# cnn1b Calponin, Danio rerio

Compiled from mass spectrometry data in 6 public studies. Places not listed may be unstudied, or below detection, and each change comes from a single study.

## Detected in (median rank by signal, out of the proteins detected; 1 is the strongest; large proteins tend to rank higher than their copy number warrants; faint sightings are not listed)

testis | no. 160 of 1100 (1 study)
gastrointestinal tract | no. 350 of 1700 (1 study)
heart | no. 730 of 1200 (1 study)
larval trunk | no. 1700 of 5700 (1 study)
liver | no. 1900 of 3000 (2 studies, 460 to 3400)
larva | no. 3200 of 6000 (1 study)